## Homo sapiens IMUP (Immortalization up-regulated protein)

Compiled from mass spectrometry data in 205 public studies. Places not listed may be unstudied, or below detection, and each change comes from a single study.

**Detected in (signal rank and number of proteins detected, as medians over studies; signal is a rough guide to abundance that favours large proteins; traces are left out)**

Panc 10.05 cells: no. 280 of 5500 (1 study)
A549-ACE2 cells (Homo sapiens with Severe acute respiratory syndrome-related coronavirus): no. 350 of 5700 (1 study)
bronchial epithelial cells (Homo sapiens with Severe acute respiratory syndrome coronavirus 2): no. 420 of 5400 (1 study)
PANC-1 and stellate cell co-culture: no. 280 of 2200 (1 study)
bronchial epithelial cells: no. 390 of 3600 (2 studies, 170 to 600)
bronchial epithelial cells (Homo sapiens with Severe acute respiratory syndrome-related coronavirus): no. 480 of 5400 (1 study)
KM12C cells: no. 550 of 6800 (1 study)
epidermis of skin equivalent: no. 420 of 3700 (1 study)
HGEK-16 gingival keratinocytes (Homo sapiens with Aggregatibacter aphrophilus): no. 480 of 3300 (1 study)
HPAC cells: no. 530 of 4100 (2 studies, 310 to 750)
AsPC-1 cells: no. 680 of 6700 (1 study)
KM12SM cells: no. 730 of 6700 (1 study)
SW1990 cells: no. 760 of 7000 (1 study)
intestine: no. 440 of 2200 (1 study)
AGS cells: no. 700 of 5300 (3 studies, 520 to 2600)
nasal epithelium ALI culture: no. 650 of 4300 (1 study)
nasal epithelium ALI culture (Homo sapiens with Severe acute respiratory syndrome coronavirus 2): no. 660 of 4300 (1 study)
HGEK-16 gingival keratinocytes: no. 630 of 3100 (1 study)
limbal epithelial stem cells: no. 740 of 4100 (1 study)
uterine fluid: no. 610 of 2400 (1 study)
HGEK-16 gingival keratinocytes (Homo sapiens with Aggregatibacter aphrophilus with Aggregatibacter actinomycetemcomitans): no. 720 of 3300 (1 study)
buccal epithelial cells: no. 280 of 440 (1 study)
skin organoid epidermis: no. 1200 of 7100 (1 study)
metastatic pancreatic ductal adenocarcinoma tumor: no. 1200 of 7000 (1 study)
SW480 cells: no. 1300 of 6900 (5 studies, 420 to 3300)
NCI-H838 cells: no. 860 of 3100 (1 study)
pancreatic cancer cell lines: no. 920 of 3500 (1 study)
HGEK-16 gingival keratinocytes (Homo sapiens with Aggregatibacter actinomycetemcomitans): no. 910 of 3300 (1 study)
low-grade serous ovarian carcinoma cell lines: no. 1200 of 5500 (1 study)
SCaBER cells: no. 1200 of 5400 (1 study)
stratum corneum: no. 980 of 3500 (1 study)
PSN1 cells: no. 1600 of 8900 (1 study)
A549 cells (Homo sapiens with Severe acute respiratory syndrome coronavirus 2): no. 1300 of 6000 (2 studies, 1100 to 1500)
RERF-LC-KJ cells: no. 990 of 3300 (1 study)
NCI-H2030 cells: no. 1200 of 5000 (1 study)
jejunal enteroids: no. 1500 of 6700 (1 study)
tear fluid: no. 1000 of 3100 (4 studies, 550 to 1500)
NCI-H1975 cells: no. 1000 of 3000 (1 study)
HT-29 cells: no. 1700 of 8300 (4 studies, 1300 to 5100)
intestinal organoid monolayers (Homo sapiens with microbial community): no. 1500 of 6300 (1 study)
BT-474 cells: no. 1700 of 8000 (2 studies, 1500 to 1800)
HBEC3-KT cells: no. 1300 of 4600 (1 study)
LM3 cells: no. 1400 of 5300 (1 study)
OKF6/TERT1 cells: no. 1200 of 4100 (1 study)
MDA-MB-231 cells: no. 1400 of 4800 (16 studies, middle half 850 to 2300)
SiHa cells (Homo sapiens with Human papillomavirus type 16): no. 1300 of 3900 (1 study)
H441 cells: no. 1500 of 5300 (2 studies, 1100 to 1900)
HaCaT cells (Homo sapiens with Human alphaherpesvirus 1): no. 1600 of 5800 (1 study)
SKOV3-IP1 cells: no. 1700 of 6300 (1 study)
organotypic epidermis: no. 1700 of 6700 (1 study)
head and neck squamous cell carcinoma tumor: no. 2100 of 9200 (1 study)
H1944 cells: no. 1100 of 2700 (1 study)
HaCaT cells: no. 1700 of 5800 (5 studies, 860 to 5000)
mammary epithelial and breast cancer cell lines: no. 1500 of 4300 (1 study)
ABC-1 cells: no. 1300 of 3300 (1 study)
Panc-1 cells: no. 1800 of 5900 (5 studies, 340 to 2400)
KM12L4a cells: no. 1700 of 5600 (1 study)
intestinal organoid monolayers: no. 1800 of 6300 (1 study)
OE19 cells: no. 1300 of 3200 (1 study)
A549 cells: no. 1900 of 6200 (17 studies, middle half 590 to 2500)
A431 cells: no. 1900 of 6200 (2 studies, 990 to 2800)
EBC-1 cells: no. 1700 of 5000 (2 studies, 790 to 2700)
Capan-2 cells: no. 1200 of 2200 (1 study)
CFPAC-1 cells: no. 1200 of 2100 (1 study)
jejunal enterocytes: no. 2000 of 6200 (1 study)
OVCAR-8 cells: no. 2100 of 6600 (1 study)
SNU-C5 cells (Homo sapiens with Escherichia coli): no. 2500 of 9100 (1 study)
trophectoderm-like cells: no. 2400 of 8600 (1 study)
N/TERT keratinocytes: no. 1800 of 4700 (1 study)
colon goblet cells: no. 2200 of 6800 (1 study)
DLD-1 cells: no. 2500 of 8900 (3 studies, 1200 to 5200)
aortic endothelial cells: no. 1600 of 3700 (1 study)
A549-ACE2 cells (Homo sapiens with Severe acute respiratory syndrome coronavirus 2): no. 2000 of 5700 (3 studies, 350 to 2400)
peripheral blood mononuclear cells: no. 2200 of 6500 (2 studies, 1700 to 2600)
epithelial cells: no. 1500 of 2900 (1 study)
Hs 766T cells: no. 1300 of 2100 (1 study)
HCT116 cells: no. 2200 of 6000 (9 studies, middle half 1500 to 3100)
colon organoids: no. 2400 of 7500 (1 study)
Patu-T cells: no. 1500 of 2800 (1 study)
SNU-C5 cells: no. 2600 of 8000 (1 study)
esophagus: no. 1900 of 4100 (2 studies, 1300 to 2500)
keratinocytes: no. 1900 of 4100 (4 studies, 700 to 2600)
esophageal epithelium: no. 1500 of 2500 (1 study)
RCC4 cells: no. 2400 of 6300 (1 study)
lung: no. 2900 of 8800 (3 studies, 1600 to 4500)
HCC1937 cells: no. 2000 of 4100 (1 study)
gastric cancer cell lines: no. 2700 of 7500 (1 study)
MCF10A cells: no. 2700 of 7300 (4 studies, 1300 to 4700)
A549-ACE2 cells: no. 2400 of 5700 (3 studies, 390 to 2500)
T47D cells: no. 2600 of 6900 (1 study)
A549 cells (Homo sapiens with Influenza A virus): no. 2400 of 5600 (3 studies, 2300 to 3200)
KM12 cells: no. 2400 of 5500 (2 studies, 1500 to 3300)
A549 cells (Homo sapiens with Influenza B virus): no. 2500 of 5300 (1 study)
PC-3 cells: no. 3000 of 6900 (3 studies, 2900 to 4700)
MCF7 cells: no. 2500 of 4500 (8 studies, middle half 1400 to 3300)
colorectal cancer organoids: no. 2900 of 6300 (2 studies, 2500 to 3400)
CuFi-5 cells: no. 2200 of 3700 (1 study)
LS174T cells: no. 2900 of 6000 (1 study)
HK-2 cells (Homo sapiens with Severe acute respiratory syndrome coronavirus 2): no. 2500 of 4300 (1 study)
MIA PaCa-2 cells: no. 3200 of 6800 (5 studies, 1600 to 3500)
EA.hy926 cells: no. 3400 of 7900 (2 studies, 2900 to 3900)
22Rv1 cells: no. 2800 of 5100 (1 study)
RKO cells: no. 3000 of 5900 (1 study)
GP2d cells: no. 3100 of 6200 (1 study)
SW48 cells: no. 2300 of 3400 (1 study)
transplanted colon organoids: no. 2700 of 4700 (1 study)
Caco-2 cells (Homo sapiens with Severe acute respiratory syndrome coronavirus 2): no. 2800 of 4900 (1 study)
jejunal mucosa: no. 3200 of 6400 (1 study)
ovarian carcinoma: no. 2700 of 4400 (1 study)
ovarian tumor: no. 3700 of 8100 (2 studies, 3000 to 4400)
A549-hACE2 cells: no. 3400 of 6700 (1 study)
A549-hACE2 cells (Homo sapiens with Severe acute respiratory syndrome coronavirus 2): no. 3400 of 6700 (1 study)
U2OS cells: no. 3500 of 7100 (6 studies, 590 to 5500)
EGI-1 cells: no. 3300 of 5800 (1 study)
A-498 cells: no. 3700 of 7400 (1 study)
Ishikawa cells: no. 3700 of 6800 (1 study)
PEO1 cells: no. 3600 of 6300 (1 study)
SW620 cells: no. 3800 of 6800 (3 studies, 670 to 4200)
A549 cells (Homo sapiens with Simian adenovirus Y25 with Severe acute respiratory syndrome coronavirus 2): no. 3800 of 6400 (1 study)
HCCLM3 cells: no. 3700 of 5800 (1 study)
tumor: no. 3800 of 6200 (1 study)
Calu-3 cells (Homo sapiens with Severe acute respiratory syndrome coronavirus 2): no. 4200 of 7400 (1 study)
A549 cells (Homo sapiens with Human adenovirus C serotype 5): no. 3800 of 5600 (1 study)
kidney tubular epithelial cells: no. 4900 of 9200 (1 study)
colorectal tumor: no. 4800 of 8000 (2 studies, 4000 to 5600)
SW1463 cells: no. 5200 of 8600 (1 study)
cancer cell lines: no. 4600 of 6600 (1 study)
Calu-3 cells: no. 5100 of 7400 (1 study)
Huh7 cells: no. 5500 of 8200 (3 studies, 2300 to 5800)
LS180 cells: no. 7300 of 11000 (1 study)

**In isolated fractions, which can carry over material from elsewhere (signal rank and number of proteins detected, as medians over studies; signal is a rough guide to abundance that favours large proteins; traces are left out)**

UL3 cells, acid-soluble proteins: no. 44 of 340 (1 study)
MDA-MB-231 cells, perchloric acid-soluble fraction: no. 99 of 540 (1 study)
MIA PaCa-2 cells, culture medium: no. 180 of 1100 (1 study)
MDA-MB-231 cells, cytosol: no. 410 of 4200 (1 study)
MDA-MB-231 cells, extracellular vesicles: no. 340 of 2100 (1 study)
PANC-1 cells, culture medium: no. 280 of 1200 (1 study)
LS1034 cells, culture medium: no. 690 of 5700 (1 study)
SW480 cells, culture medium: no. 780 of 5100 (1 study)
platelets, secretome: no. 500 of 1900 (1 study)
HBEC34-KT cells, culture medium: no. 910 of 5000 (1 study)
pancreatic ductal adenocarcinoma cells, secretome: no. 790 of 3100 (1 study)
MDA-MB-231 cells, membranes: no. 1100 of 4300 (1 study)

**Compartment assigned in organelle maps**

cytosol (UniProt gives nucleus): U2OS cells, A549 cells

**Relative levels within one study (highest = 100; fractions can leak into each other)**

pancreas cancer cell lines 100, ovary cancer cell lines 98, kidney cancer cell lines 89, stomach cancer cell lines 84, down to central nervous system cancer cell lines 4
HCC1937 cells 100, MDA-MB-231 cells 62, MDA-MB-468 cells 23, SUM185PE cells 22, down to BT-549 cells 14
HuH-1 cells 100, SNU-182 cells 51, HuH-6 cells 29, SNU-387 cells 26, down to Huh7 cells 6
Panc 10.05 cells 100, HPAC cells 92, SW1990 cells 45, AsPC-1 cells 44, down to MIA PaCa-2 cells 13
A549 cells 100, U2OS cells 98, RKO cells 19
HuH-1 cells 100, SNU-182 cells 50, Huh-6 cells 29, SNU-387 cells 26, down to Huh7 cells 6
PANC-1 cells 100, PANC-1 and stellate cell co-culture 95
PANC-1 and stellate cell co-culture 100, PANC-1 cells 82

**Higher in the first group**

BRAF inhibitor-resistant vs sensitive A375 cells — human A375 melanoma cells — 9.1× (n=3)
riboflavin-deficient vs 1 µM riboflavin medium, 144 h — human A375 melanoma cells — 2.5× (n=5)
SARS-CoV-2 infection (24 h) vs mock — human A549-ACE2 cells — 1.7× (n=4)
SARS-CoV-2 infection vs mock, both vehicle-treated — primary normal human bronchial epithelial cells (NHBE) grown in culture — 1.5× (n=6)
SARS-CoV-2 infection (24 h) vs mock — human Calu-3 cells — 2× (n=3)
neoplastic parenchyma vs histologically healthy acinar parenchyma — microdissected parenchymal regions of pancreas from pancreatic ductal adenocarcinoma patients — 72× (n=9)
CB039 (24 h) vs DMSO — human HCT-116 colon cancer cells — 1.5× (n=4)
PHD2 and GSTP1 double knockout vs control — human HT29 colorectal cancer cells — 2.7× (n=3)
day 17 of differentiation vs day 0 — human induced pluripotent stem cells differentiated into keratinocytes in culture — quantified only in Day 17 (n=5)
apical-out suspension culture vs Matrigel culture, both in differentiation medium for 6 days — human jejunal enteroids derived from adult stem cells — 1.9× (n=4)
radioresistant vs parental (radiosensitive) — human MDA-MB-231 triple-negative breast cancer cells — 1.6× (n=3)
MEK inhibitor (72 h) vs DMSO — human high-grade serous ovarian cancer cells — 1.5× (n=3)
day 59 duct-like organoids vs day 13 pancreatic progenitors — pancreatic cells differentiated in vitro from human embryonic stem cell line HUES8 — 10× (n=3)
500 nM decitabine vs untreated — human SKOV3-IP1 ovarian cancer cells — 1.5× (n=3)
32 °C vs 37 °C in non-silencing control cells — human U-2 OS osteosarcoma cells — 2.1× (n=4)
32 °C vs 37 °C in CPSF6 knockdown cells — human U-2 OS osteosarcoma cells — 2.1× (n=4)
TBXT-inhibiting DARPin D4 vs control DARPin E3_5, both with IGFBP3 knockout — human UM-Chor1 chordoma cells expressing Cas9 — 1.6× (n=3)

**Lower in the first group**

22Rv1 prostate cancer cells vs benign RWPE-1 cells, both in MEM — human 22Rv1 prostate cancer cells vs human RWPE-1 benign prostate epithelial cells — quantified only in RWPE-1 MEM (n=3)
covalent PIN1 inhibitor CL74 vs DMSO — cultured human cells — 1.5× (n=2)
MALAT1 knockdown vs negative control — human LM3 hepatocellular carcinoma cells — 2× (n=3)
LNCaP prostate cancer cells vs benign RWPE-1 cells, both in MEM — human LNCaP prostate cancer cells vs human RWPE-1 benign prostate epithelial cells — quantified only in RWPE-1 MEM (n=3)
squamous cell carcinoma vs adenocarcinoma — early-stage non-small cell lung cancer tumours — 1.3× (n=32)
tamoxifen-resistant (TAMR) vs parental, both serum-starved and unstimulated — human MCF7 breast cancer cells — quantified only in parental 0 min (n=3)
tamoxifen-resistant (TAMR) cells with 4-hydroxytamoxifen vs parental cells in normal medium — human MCF7 breast cancer cells — quantified only in parental (n=3)
JPH203 vs untreated — human MIA PaCa-2 pancreatic cancer cells — 1.5× (n=3)
2 days after wounding vs 1 day after wounding — full-thickness skin biopsies from leg wounds of healthy older adults — 2.4× (n=14)
7 days after wounding vs 1 day after wounding — full-thickness skin biopsies from leg wounds of healthy older adults — 2.4× (n=14)
CPSF6 knockdown vs non-silencing control, both at 37 °C — human U-2 OS osteosarcoma cells — 1.8× (n=4)
CPSF6 knockdown vs non-silencing control, both at 32 °C — human U-2 OS osteosarcoma cells — 1.8× (n=4)

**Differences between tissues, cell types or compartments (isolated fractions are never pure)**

CAF secretome vs colorectal cancer cell secretome — Homo sapiens culture medium — 3.4× lower (n=9)
cultured fibroblasts vs cultured keratinocytes — Homo sapiens — quantified only in keratinocytes (n=5)
HepG2 cells vs PH5CH hepatocytes — Homo sapiens — quantified only in PH5CH (n=3)
HLE cells vs PH5CH hepatocytes — Homo sapiens — quantified only in PH5CH (n=3)
MoVes vs small EVs — extracellular vesicles from human MDA-MB-231 breast cancer cells — 1.6× lower (n=3)
ductal organoids vs exocrine tissue — Homo sapiens — quantified only in Ductal organoids (n=2)

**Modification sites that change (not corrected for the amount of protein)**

S29 phosphorylation (Q9GZP8): SARS-CoV-2 infection (24 h) vs mock — human A549-ACE2 cells — 2.4× higher (n=3)
S29 phosphorylation (Q9GZP8): MRTX1257 (24 h) vs DMSO — human NCI-H358 lung cancer cells — 1.8× lower (n=4)
S29 phosphorylation (Q9GZP8): 10% serum (10 min) vs untreated — human HaCaT cells — 1.5× lower (n=4)
S29 phosphorylation (Q9GZP8): MRTX1257 (24 h) vs DMSO — human MIA PaCa-2 pancreatic cancer cells — 2× lower (n=4)
S29 phosphorylation (Q9GZP8): 10% serum (10 min) vs untreated — human ML-1 cells — 1.6× lower (n=4)
S29 phosphorylation (Q9GZP8): cisplatin for 24 h vs untreated, V5-CT45 cells — human OVCAR5 ovarian cancer cells — 1.8× lower (n=4)
S29 phosphorylation (Q9GZP8): vvDD-IL2 vaccinia virus infection vs mock — human PANC-1 pancreatic carcinoma cells — 1.3× lower (n=4)
S29 phosphorylation (Q9GZP8): 1 day vs 0 min of differentiation — human pluripotent stem cells differentiating into cerebral organoids — 1.4× lower (n=4)
S29 phosphorylation (Q9GZP8): 4 days vs 0 min of differentiation — human pluripotent stem cells differentiating into cerebral organoids — 3.2× lower (n=4)
S29 phosphorylation (Q9GZP8): 8 days vs 0 min of differentiation — human pluripotent stem cells differentiating into cerebral organoids — 3.5× lower (n=4)
S37 phosphorylation (Q9GZP8): vvDD-IL2 vaccinia virus infection vs mock — human PANC-1 pancreatic carcinoma cells — 1.5× higher (n=4)
S62 phosphorylation (Q9GZP8): MRTX1257 (24 h) vs DMSO — human MIA PaCa-2 pancreatic cancer cells — 2.5× higher (n=4)
S78 phosphorylation (Q9GZP8): cisplatin for 24 h vs untreated, V5-CT45 cells — human OVCAR5 ovarian cancer cells — 4.3× lower (n=4)